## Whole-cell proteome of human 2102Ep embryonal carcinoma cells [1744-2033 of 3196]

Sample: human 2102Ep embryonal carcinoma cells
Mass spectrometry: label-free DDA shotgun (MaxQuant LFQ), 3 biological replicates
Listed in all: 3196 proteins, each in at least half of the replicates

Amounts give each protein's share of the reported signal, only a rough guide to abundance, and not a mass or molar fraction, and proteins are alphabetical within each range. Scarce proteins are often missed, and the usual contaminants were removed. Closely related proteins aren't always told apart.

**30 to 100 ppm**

| Gene name | Protein id | Name |
| --- | --- | --- |
| ABHD10 | Q9NUJ1 | Palmitoyl-protein thioesterase ABHD10, mitochondrial |
| ACADSB | P45954 | Short/branched chain specific acyl-CoA dehydrogenase, mitochondrial |
| ALDH4A1 | P30038 | Delta-1-pyrroline-5-carboxylate dehydrogenase, mitochondrial |
| APP | P05067 | Amyloid-beta precursor protein |
| ARID3B | Q8IVW6 | AT-rich interactive domain-containing protein 3B |
| ARL6IP5 | O75915 | PRA1 family protein 3 |
| ASRGL1 | Q7L266 | Isoaspartyl peptidase/L-asparaginase |
| ATP1B1 | P05026 | Sodium/potassium-transporting ATPase subunit beta-1 |
| ATP5F1EP2/ATP5F1E | Q5VTU8 | ATP synthase subunit epsilon-like protein, mitochondrial |
| ATP6V1G1 | O75348 | V-type proton ATPase subunit G 1 |
| ATP6V1H | Q9UI12 | V-type proton ATPase subunit H |
| BRD4 | O60885 | Bromodomain-containing protein 4 |
| C2CD5 | Q86YS7 | C2 domain-containing protein 5 |
| CBR3 | O75828 | Carbonyl reductase [NADPH] 3 |
| CDK11B/CDK11A | P21127 | Cyclin-dependent kinase 11B |
| CELF1 | Q92879 | CUGBP Elav-like family member 1 |
| COLGALT1 | Q8NBJ5 | Procollagen galactosyltransferase 1 |
| COPS7B | Q9H9Q2 | COP9 signalosome complex subunit 7b |
| CPD | O75976 | Carboxypeptidase D |
| CPT2 | P23786 | Carnitine O-palmitoyltransferase 2, mitochondrial |
| CRYAB | P02511 | Alpha-crystallin B chain |
| CSK | P41240 | Tyrosine-protein kinase CSK |
| CSRP2 | Q16527 | Cysteine and glycine-rich protein 2 |
| CTBP1 | Q13363 | C-terminal-binding protein 1 |
| DDAH1 | O94760 | N(G),N(G)-dimethylarginine dimethylaminohydrolase 1 |
| DYNC1LI2 | O43237 | Cytoplasmic dynein 1 light intermediate chain 2 |
| DYNLRB1/DYNLRB2 | Q9NP97 | Dynein light chain roadblock-type 1 |
| DYNLT1 | P63172 | Dynein light chain Tctex-type 1 |
| EIF2AK2 | P19525 | Interferon-induced, double-stranded RNA-activated protein kinase |
| ENOPH1 | Q9UHY7 | Enolase-phosphatase E1 |
| EXOSC5 | Q9NQT4 | Exosome complex component RRP46 |
| FAHD1 | Q6P587 | Oxaloacetate tautomerase FAHD1, mitochondrial |
| FLOT2 | Q14254 | Flotillin-2 |
| GALE | Q14376 | UDP-glucose 4-epimerase |
| GCSH | P23434 | Glycine cleavage system H protein, mitochondrial |
| GLA | P06280 | Alpha-galactosidase A |
| GLYR1 | Q49A26 | Cytokine-like nuclear factor N-PAC |
| GNA11 | P29992 | Guanine nucleotide-binding protein subunit alpha-11 |
| GOLT1B | Q9Y3E0 | Vesicle transport protein GOT1B |
| GOSR1 | O95249 | Golgi SNAP receptor complex member 1 |
| GTF3C1 | Q12789 | General transcription factor 3C polypeptide 1 |
| HAGH | Q16775 | Hydroxyacylglutathione hydrolase, mitochondrial |
| HLA-C | P10321 | HLA class I histocompatibility antigen, C alpha chain |
| HMGA2 | P52926 | High mobility group protein HMGI-C |
| HYDIN | Q4G0P3 | Hydrocephalus-inducing protein homolog |
| KPNA3 | O00505 | Importin subunit alpha-4 |
| LIN7C/LIN7A | Q9NUP9 | Protein lin-7 homolog C |
| LSM12 | Q3MHD2 | Protein LSM12 |
| MAP1A | P78559 | Microtubule-associated protein 1A |
| MAP2K6 | P52564 | Dual specificity mitogen-activated protein kinase kinase 6 |
| MBOAT7 | Q96N66 | Membrane-bound acylglycerophosphatidylinositol O-acyltransferase MBOAT7 |
| MCFD2 | Q8NI22 | Multiple coagulation factor deficiency protein 2 |
| MESD | Q14696 | LRP chaperone MESD |
| MGME1 | Q9BQP7 | Mitochondrial genome maintenance exonuclease 1 |
| MIX23 | Q4VC31 | Protein MIX23 |
| MRPL1 | Q9BYD6 | Large ribosomal subunit protein uL1m |
| MRPL11 | Q9Y3B7 | Large ribosomal subunit protein uL11m |
| MRPS7 | Q9Y2R9 | Small ribosomal subunit protein uS7m |
| MT-ATP8 | P03928 | ATP synthase F(0) complex subunit 8 |
| MTCH1 | Q9NZJ7 | Mitochondrial carrier homolog 1 |
| MTHFD1L | Q6UB35 | Monofunctional C1-tetrahydrofolate synthase, mitochondrial |
| MYO1B | O43795 | Unconventional myosin-Ib |
| NAGA | P17050 | Alpha-N-acetylgalactosaminidase |
| NDUFV2 | P19404 | NADH dehydrogenase [ubiquinone] flavoprotein 2, mitochondrial |
| NIFK | Q9BYG3 | MKI67 FHA domain-interacting nucleolar phosphoprotein |
| NOC3L | Q8WTT2 | Nucleolar complex protein 3 homolog |
| NOC4L | Q9BVI4 | Nucleolar complex protein 4 homolog |
| NRAS | P01111 | GTPase NRas |
| NUP107 | P57740 | Nuclear pore complex protein Nup107 |
| NUP85 | Q9BW27 | Nuclear pore complex protein Nup85 |
| NXF1 | Q9UBU9 | Nuclear RNA export factor 1 |
| OPA1 | O60313 | Dynamin-like GTPase OPA1, mitochondrial |
| PACSIN2 | Q9UNF0 | Protein kinase C and casein kinase substrate in neurons protein 2 |
| PARN | O95453 | Poly(A)-specific ribonuclease PARN |
| PARVA | Q9NVD7 | Alpha-parvin |
| PEX19/DCAF8 | P40855 | Peroxisomal biogenesis factor 19 |
| PLBD2 | Q8NHP8 | Putative phospholipase B-like 2 |
| PLIN2 | Q99541 | Perilipin-2 |
| PLOD2 | O00469 | Procollagen-lysine,2-oxoglutarate 5-dioxygenase 2 |
| PLRG1 | O43660 | Pleiotropic regulator 1 |
| POLDIP2 | Q9Y2S7 | Polymerase delta-interacting protein 2 |
| PPA2 | Q9H2U2 | Inorganic pyrophosphatase 2, mitochondrial |
| PPAN | Q9NQ55 | Suppressor of SWI4 1 homolog |
| PPP6R3 | Q5H9R7 | Serine/threonine-protein phosphatase 6 regulatory subunit 3 |
| PSMG1 | O95456 | Proteasome assembly chaperone 1 |
| PTCD3 | Q96EY7 | Small ribosomal subunit protein mS39 |
| PWP2 | Q15269 | Periodic tryptophan protein 2 homolog |
| RAB13 | P51153 | Ras-related protein Rab-13 |
| RAB18 | Q9NP72 | Ras-related protein Rab-18 |
| RDH11 | Q8TC12 | Retinol dehydrogenase 11 |
| REEP5 | Q00765 | Receptor expression-enhancing protein 5 |
| RHOT2 | Q8IXI1 | Mitochondrial Rho GTPase 2 |
| RNF114 | Q9Y508 | E3 ubiquitin-protein ligase RNF114 |
| RTTN | Q86VV8 | Rotatin |
| SCAF4 | O95104 | SR-related and CTD-associated factor 4 |
| SCPEP1 | Q9HB40 | Retinoid-inducible serine carboxypeptidase |
| SEC61B | P60468 | Protein transport protein Sec61 subunit beta |
| SKIC3 | Q6PGP7 | Superkiller complex protein 3 |
| SKIC8 | Q9GZS3 | Superkiller complex protein 8 |
| SLC25A4 | P12235 | ADP/ATP translocase 1 |
| SMARCD2 | Q92925 | SWI/SNF-related matrix-associated actin-dependent regulator of chromatin subfamily D member 2 |
| SMC2 | O95347 | Structural maintenance of chromosomes protein 2 |
| SON | P18583 | Protein SON |
| SRP54 | P61011 | Signal recognition particle subunit SRP54 |
| SRPRA | P08240 | Signal recognition particle receptor subunit alpha |
| STK26 | Q9P289 | Serine/threonine-protein kinase 26 |
| SWAP70 | Q9UH65 | Switch-associated protein 70 |
| TBC1D15 | Q8TC07 | TBC1 domain family member 15 |
| TM9SF4 | Q92544 | Transmembrane 9 superfamily member 4 |
| TMA16 | Q96EY4 | Translation machinery-associated protein 16 |
| TMA7 | Q9Y2S6 | Translation machinery-associated protein 7 |
| TMED5 | Q9Y3A6 | Transmembrane emp24 domain-containing protein 5 |
| TMT1A | Q9H8H3 | Thiol S-methyltransferase TMT1A |
| TRMT1 | Q9NXH9 | tRNA (guanine(26)-N(2))-dimethyltransferase |
| TRMT61A | Q96FX7 | tRNA (adenine(58)-N(1))-methyltransferase catalytic subunit TRMT61A |
| TSPO | P30536 | Translocator protein |
| UBAP2 | Q5T6F2 | Ubiquitin-associated protein 2 |
| UBE2C | O00762 | Ubiquitin-conjugating enzyme E2 C |
| UCHL3 | P15374 | Ubiquitin carboxyl-terminal hydrolase isozyme L3 |
| UFL1 | O94874 | E3 UFM1-protein ligase 1 |
| UNC45A | Q9H3U1 | Protein unc-45 homolog A |
| UQCRB | P14927 | Cytochrome b-c1 complex subunit 7 |
| UTP14A | Q9BVJ6 | U3 small nucleolar RNA-associated protein 14 homolog A |
| VRK1 | Q99986 | Serine/threonine-protein kinase VRK1 |
| WDR3 | Q9UNX4 | WD repeat-containing protein 3 |
| WDR36 | Q8NI36 | WD repeat-containing protein 36 |
| WDR75 | Q8IWA0 | WD repeat-containing protein 75 |
| YES1 | P07947 | Tyrosine-protein kinase Yes |
| ZC3H15 | Q8WU90 | Zinc finger CCCH domain-containing protein 15 |
| ZNF384 | Q8TF68 | Zinc finger protein 384 |

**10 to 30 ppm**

| Gene | Protein id | Name |
| --- | --- | --- |
| AASDHPPT | Q9NRN7 | L-aminoadipate-semialdehyde dehydrogenase-phosphopantetheinyl transferase |
| AATF | Q9NY61 | Protein AATF |
| ABHD14B | Q96IU4 | Putative protein-lysine deacylase ABHD14B |
| ACAA1 | P09110 | 3-ketoacyl-CoA thiolase, peroxisomal |
| ACOT9 | Q9Y305 | Acyl-coenzyme A thioesterase 9, mitochondrial |
| ADISSP | Q9GZN8 | Adipose-secreted signaling protein |
| ADK | P55263 | Adenosine kinase |
| AGFG1 | P52594 | Arf-GAP domain and FG repeat-containing protein 1 |
| AGK | Q53H12 | Acylglycerol kinase, mitochondrial |
| APIP | Q96GX9 | Methylthioribulose-1-phosphate dehydratase |
| APOBEC3C | Q9NRW3 | DNA dC->dU-editing enzyme APOBEC-3C |
| ARF5 | P84085 | ADP-ribosylation factor 5 |
| ARFIP1 | P53367 | Arfaptin-1 |
| ARHGEF2 | Q92974 | Rho guanine nucleotide exchange factor 2 |
| ARMC6 | Q6NXE6 | Armadillo repeat-containing protein 6 |
| ASF1B | Q9NVP2 | Histone chaperone ASF1B |
| ATG3 | Q9NT62 | Ubiquitin-like-conjugating enzyme ATG3 |
| ATP6AP1 | Q15904 | V-type proton ATPase subunit S1 |
| BACC1 | Q8IXM2 | BPTF-associated chromatin complex component 1 |
| BROX | Q5VW32 | BRO1 domain-containing protein BROX |
| CAB39 | Q9Y376 | Calcium-binding protein 39 |
| CAVIN3 | Q969G5 | Caveolae-associated protein 3 |
| CFL2 | Q9Y281 | Cofilin-2 |
| CGNL1 | Q0VF96 | Cingulin-like protein 1 |
| CHP1 | Q99653 | Calcineurin B homologous protein 1 |
| CKMT1A | P12532 | Creatine kinase U-type, mitochondrial |
| CLPTM1 | O96005 | Putative lipid scramblase CLPTM1 |
| COASY | Q13057 | Bifunctional coenzyme A synthase |
| CORO7 | P57737 | Coronin-7 |
| CPSF2 | Q9P2I0 | Cleavage and polyadenylation specificity factor subunit 2 |
| CTSL | P07711 | Procathepsin L |
| CUL1 | Q13616 | Cullin-1 |
| DARS2 | Q6PI48 | Aspartate--tRNA ligase, mitochondrial |
| DCXR | Q7Z4W1 | L-xylulose reductase |
| DDI2 | Q5TDH0 | Protein DDI1 homolog 2 |
| DDX20 | Q9UHI6 | Probable ATP-dependent RNA helicase DDX20 |
| DDX41 | Q9UJV9 | Probable ATP-dependent RNA helicase DDX41 |
| DDX52 | Q9Y2R4 | Probable ATP-dependent RNA helicase DDX52 |
| DHCR7 | Q9UBM7 | 7-dehydrocholesterol reductase |
| DHX36 | Q9H2U1 | ATP-dependent DNA/RNA helicase DHX36 |
| DLG3 | Q92796 | Disks large homolog 3 |
| DNAJB6 | O75190 | DnaJ homolog subfamily B member 6 |
| DNAJC19 | Q96DA6 | Mitochondrial import inner membrane translocase subunit TIM14 |
| DND1 | Q8IYX4 | Dead end protein homolog 1 |
| DPM1 | O60762 | Dolichol-phosphate mannosyltransferase subunit 1 |
| ENY2 | Q9NPA8 | Transcription and mRNA export factor ENY2 |
| EPS15L1 | Q9UBC2 | Epidermal growth factor receptor substrate 15-like 1 |
| ERC1 | Q8IUD2 | ELKS/Rab6-interacting/CAST family member 1 |
| ERLIN1 | O75477 | Erlin-1 |
| ETHE1 | O95571 | Persulfide dioxygenase ETHE1, mitochondrial |
| EXOSC3 | Q9NQT5 | Exosome complex component RRP40 |
| EXOSC4 | Q9NPD3 | Exosome complex component RRP41 |
| FAM162A | Q96A26 | Protein FAM162A |
| FBXO2 | Q9UK22 | F-box only protein 2 |
| FBXO22 | Q8NEZ5 | F-box only protein 22 |
| FIP1L1 | Q6UN15 | Pre-mRNA 3'-end-processing factor FIP1 |
| FN1 | P02751 | Fibronectin |
| FNTA | P49354 | Protein farnesyltransferase/geranylgeranyltransferase type-1 subunit alpha |
| GAMT | Q14353 | Guanidinoacetate N-methyltransferase |
| GATAD2A | Q86YP4 | Transcriptional repressor p66-alpha |
| GCLM | P48507 | Glutamate--cysteine ligase regulatory subunit |
| GLMN | Q92990 | Glomulin |
| GNAS | P63092 | Guanine nucleotide-binding protein G(s) subunit alpha isoforms short |
| GNPNAT1 | Q96EK6 | Glucosamine 6-phosphate N-acetyltransferase |
| GOPC | Q9HD26 | Golgi-associated PDZ and coiled-coil motif-containing protein |
| GPX1 | P07203 | Glutathione peroxidase 1 |
| GRB7 | Q14451 | Growth factor receptor-bound protein 7 |
| HIBCH | Q6NVY1 | 3-hydroxyisobutyryl-CoA hydrolase, mitochondrial |
| HIGD2A | Q9BW72 | HIG1 domain family member 2A, mitochondrial |
| HMGCL | P35914 | Hydroxymethylglutaryl-CoA lyase, mitochondrial |
| IDH3G | P51553 | Isocitrate dehydrogenase [NAD] subunit gamma, mitochondrial |
| IMPA1 | P29218 | Inositol monophosphatase 1 |
| KDM3B | Q7LBC6 | Lysine-specific demethylase 3B |
| KIFBP | Q96EK5 | KIF-binding protein |
| LBR | Q14739 | Delta(14)-sterol reductase LBR |
| LIG1 | P18858 | DNA ligase 1 |
| LRBA | P50851 | Lipopolysaccharide-responsive and beige-like anchor protein |
| LSM7 | Q9UK45 | U6 snRNA-associated Sm-like protein LSm7 |
| MAD2L1 | Q13257 | Mitotic spindle assembly checkpoint protein MAD2A |
| MAK16 | Q9BXY0 | Protein MAK16 homolog |
| MAP1LC3B/MAP1LC3B2 | Q9GZQ8 | Microtubule-associated protein 1 light chain 3 beta |
| MBD3 | O95983 | Methyl-CpG-binding domain protein 3 |
| MCU | Q8NE86 | Calcium uniporter protein, mitochondrial |
| MOB1A/MOB1B | Q9H8S9 | MOB kinase activator 1A |
| MPDU1 | O75352 | Mannose-P-dolichol utilization defect 1 protein |
| MPST | P25325 | 3-mercaptopyruvate sulfurtransferase |
| MRPL3 | P09001 | Large ribosomal subunit protein uL3m |
| MRPL38 | Q96DV4 | Large ribosomal subunit protein mL38 |
| MRPS22 | P82650 | Small ribosomal subunit protein mS22 |
| MYADM | Q96S97 | Myeloid-associated differentiation marker |
| MYLK | Q15746 | Myosin light chain kinase, smooth muscle |
| NDUFS5 | O43920 | NADH dehydrogenase [ubiquinone] iron-sulfur protein 5 |
| NGDN | Q8NEJ9 | Neuroguidin |
| NPTN | Q9Y639 | Neuroplastin |
| NSUN5 | Q96P11 | 28S rRNA (cytosine-C(5))-methyltransferase |
| NTMT1 | Q9BV86 | N-terminal Xaa-Pro-Lys N-methyltransferase 1 |
| NUBP2 | Q9Y5Y2 | Cytosolic Fe-S cluster assembly factor NUBP2 |
| NUDCD2 | Q8WVJ2 | NudC domain-containing protein 2 |
| NUP58 | Q9BVL2 | Nucleoporin p58/p45 |
| NUP62 | P37198 | Nuclear pore glycoprotein p62 |
| OGT | O15294 | UDP-N-acetylglucosamine--peptide N-acetylglucosaminyltransferase 110 kDa subunit |
| OXCT1 | P55809 | Succinyl-CoA:3-ketoacid coenzyme A transferase 1, mitochondrial |
| PALLD | Q8WX93 | Palladin |
| PBXIP1 | Q96AQ6 | Pre-B-cell leukemia transcription factor-interacting protein 1 |
| PDCD10 | Q9BUL8 | Programmed cell death protein 10 |
| PDLIM5 | Q96HC4 | PDZ and LIM domain protein 5 |
| PGP | A6NDG6 | Glycerol-3-phosphate phosphatase |
| PIP4K2C | Q8TBX8 | Phosphatidylinositol 5-phosphate 4-kinase type-2 gamma |
| PIPOX | Q9P0Z9 | Peroxisomal sarcosine oxidase |
| POU5F2 | Q8N7G0 | POU domain, class 5, transcription factor 2 |
| PPM1H | Q9ULR3 | Protein phosphatase 1H |
| PRIM2 | P49643 | DNA primase large subunit |
| PRPF3 | O43395 | U4/U6 small nuclear ribonucleoprotein Prp3 |
| PRPSAP1 | Q14558 | Phosphoribosyl pyrophosphate synthase-associated protein 1 |
| PRRC2A | P48634 | Protein PRRC2A |
| PRRC2C | Q9Y520 | Protein PRRC2C |
| PSMF1 | Q92530 | Proteasome inhibitor PI31 subunit |
| PTGR1 | Q14914 | Prostaglandin reductase 1 |
| PTGS1 | P23219 | Prostaglandin G/H synthase 1 |
| PTMA | P06454 | Prothymosin alpha |
| PTPN12 | Q05209 | Tyrosine-protein phosphatase non-receptor type 12 |
| QTRT1 | Q9BXR0 | Queuine tRNA-ribosyltransferase catalytic subunit 1 |
| RAB35 | Q15286 | Ras-related protein Rab-35 |
| RAB3GAP2 | Q9H2M9 | Rab3 GTPase-activating protein non-catalytic subunit |
| RAD21 | O60216 | Double-strand-break repair protein rad21 homolog |
| RFC3 | P40938 | Replication factor C subunit 3 |
| RNASET2 | O00584 | Ribonuclease T2 |
| RNF213 | Q63HN8 | E3 ubiquitin-protein ligase RNF213 |
| RPE | Q96AT9 | Ribulose-phosphate 3-epimerase |
| RPRD1A | Q96P16 | Regulation of nuclear pre-mRNA domain-containing protein 1A |
| RRAGC/RRAGD | Q9HB90 | Ras-related GTP-binding protein C |
| RRM2B | Q7LG56 | Ribonucleoside-diphosphate reductase subunit M2 B |
| SAFB2 | Q14151 | Scaffold attachment factor B2 |
| SCO1 | O75880 | Protein SCO1 homolog, mitochondrial |
| SDHB | P21912 | Succinate dehydrogenase [ubiquinone] iron-sulfur subunit, mitochondrial |
| SELENBP1 | Q13228 | Methanethiol oxidase |
| SELENOI | Q9C0D9 | Ethanolaminephosphotransferase 1 |
| SERPINE1 | P05121 | Plasminogen activator inhibitor 1 |
| SHMT1 | P34896 | Serine hydroxymethyltransferase, cytosolic |
| SIN3A | Q96ST3 | Paired amphipathic helix protein Sin3a |
| SMAD4 | Q13485 | Mothers against decapentaplegic homolog 4 |
| SMARCAD1 | Q9H4L7 | SWI/SNF-related matrix-associated actin-dependent regulator of chromatin subfamily A containing DEAD/H box 1 |
| SORD | Q00796 | Sorbitol dehydrogenase |
| SPCS1 | Q9Y6A9 | Signal peptidase complex subunit 1 |
| SPCS3 | P61009 | Signal peptidase complex subunit 3 |
| SUMF2 | Q8NBJ7 | Inactive C-alpha-formylglycine-generating enzyme 2 |
| TAX1BP3 | O14907 | Tax1-binding protein 3 |
| TIAL1 | Q01085 | Nucleolysin TIAR |
| TKFC | Q3LXA3 | Triokinase/FMN cyclase |
| TM9SF2 | Q99805 | Transmembrane 9 superfamily member 2 |
| TMX3 | Q96JJ7 | Protein disulfide-isomerase TMX3 |
| TOMM34 | Q15785 | Mitochondrial import receptor subunit TOM34 |
| TP53BP1 | Q12888 | TP53-binding protein 1 |
| TRIOBP | Q9H2D6 | TRIO and F-actin-binding protein |
| TST | Q16762 | Thiosulfate sulfurtransferase |
| TTC4 | O95801 | Tetratricopeptide repeat protein 4 |
| TUBG1/TUBG2 | P23258 | Tubulin gamma-1 chain |
| UAP1 | Q16222 | UDP-N-acetylhexosamine pyrophosphorylase |
| ZBTB8OS | Q8IWT0 | Protein archease |
| ZFR | Q96KR1 | Zinc finger RNA-binding protein |